Title: gst-15 (Glutathione S-Transferase) in Caenorhabditis elegans

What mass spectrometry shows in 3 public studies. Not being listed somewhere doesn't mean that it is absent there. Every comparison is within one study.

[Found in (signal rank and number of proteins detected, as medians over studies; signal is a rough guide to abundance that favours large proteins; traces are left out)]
- dauer larva: no. 1800 of 3100 (1 study)

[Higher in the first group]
- whole L1 larvae of Caenorhabditis elegans (wild type N2) | UV-B (60 mJ/cm2, 6 h) vs mock treatment | 1.5-fold (n=5)
- whole adult Caenorhabditis elegans worms fed E. coli HT115 | tif-1A RNAi vs control RNAi at adult day 12 | 2.1-fold (n=5)